**Glutamine synthetase (gln-3) in Caenorhabditis elegans**

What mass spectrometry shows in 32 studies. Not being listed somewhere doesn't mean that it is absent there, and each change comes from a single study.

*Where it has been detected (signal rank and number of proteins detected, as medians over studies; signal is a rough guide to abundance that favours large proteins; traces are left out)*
- dauer larva [no. 100 of 3100 (1 study)]
- larva [no. 180 of 3300 (1 study)]
- whole animal [no. 300 of 4700 (4 studies, 230 to 440)]
- whole body [no. 280 of 3300 (8 studies, middle half 260 to 370)]
- young adult [no. 330 of 3000 (4 studies, 270 to 570)]
- whole organism [no. 400 of 3800 (7 studies, 190 to 830)]
- gonad [no. 350 of 2500 (1 study)]
- L4 larva [no. 310 of 1700 (1 study)]
- intestine [no. 400 of 2100 (1 study)]
- adult worm [no. 410 of 2100 (1 study)]
- embryo [no. 480 of 1900 (1 study)]
- whole worm [no. 720 of 1400 (1 study)]

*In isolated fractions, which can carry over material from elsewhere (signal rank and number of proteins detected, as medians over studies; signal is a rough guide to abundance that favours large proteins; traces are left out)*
- whole-animal lysate, soluble fraction [no. 64 of 4000 (1 study)]
- whole animal, insoluble fraction [no. 110 of 3900 (1 study)]
- whole animal, polysomes [no. 390 of 2900 (1 study)]
- whole-animal lysate, insoluble fraction [no. 450 of 2700 (1 study)]

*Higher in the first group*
- single whole adult Caenorhabditis elegans worms | adult day 5 vs adult day 1 | 2.2× (n=11)
- whole adult C. elegans worms | daf-2(e1370) vs wild type, both at day 15 of adulthood | 3× (n=4)

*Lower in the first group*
- single whole adult Caenorhabditis elegans worms | adult day 10 vs adult day 5 | 2.7× (n=10)
- insoluble protein aggregates from Caenorhabditis elegans | day 6 vs day 0, wild type | 2.6× (n=3)
- whole adult C. elegans worms | day 5 vs day 1 of adulthood, wild type | 1.9× (n=4)
- whole adult C. elegans worms | day 15 vs day 1 of adulthood, wild type | 3.6× (n=4)
- whole adult Caenorhabditis elegans worms fed E. coli HT115 | adult day 12 vs adult day 2, both control RNAi | 2.4× (n=5)
- young adult Caenorhabditis elegans worms | vhl-1(ok161) mutant vs wild type | 1.7× (n=3)

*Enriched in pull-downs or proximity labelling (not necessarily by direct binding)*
- immunoprecipitates from wild-type Caenorhabditis elegans at day 5 of adulthood | anti-Lys48-linked polyubiquitin IP vs anti-FLAG control IP | 2.8× (n=3)
- streptavidin pull-downs from L4-stage Caenorhabditis elegans worms grown on OP50 with biotin at 25 C | MSTR-1::TurboID pull-down vs wild-type N2 (no TurboID) | 3.7× (n=3)
- antiserum co-immunoprecipitations from lysate of mixed-stage Caenorhabditis elegans worms | Sip1 pull-down vs pre-immune serum control, at 20 °C | 26× (n=3)
- antiserum co-immunoprecipitations from lysate of mixed-stage Caenorhabditis elegans worms | Hsp16.2 pull-down vs pre-immune serum control, at 20 °C | 5.6× (n=3)
- antiserum co-immunoprecipitations from lysate of mixed-stage Caenorhabditis elegans worms | Sip1 pull-down vs pre-immune serum control, at 37 °C | 8.9× (n=3)
- antiserum co-immunoprecipitations from lysate of mixed-stage Caenorhabditis elegans worms | Hsp16.2 pull-down vs pre-immune serum control, at 37 °C | 13× (n=3)
- TurboID proximity-labelling pull-downs from adult Caenorhabditis elegans | TurboID::PRG-1 pull-down vs TurboID::PIE-1 3'UTR control | 2.7× (n=3)
- TurboID proximity-labelling pull-downs from adult Caenorhabditis elegans | TurboID::NPP-14 pull-down vs TurboID::PIE-1 3'UTR control | 3.4× (n=3)

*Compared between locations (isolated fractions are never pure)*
- Caenorhabditis elegans | gonad vs intestine, tissue pooled from five worms | 1.8× lower (n=4)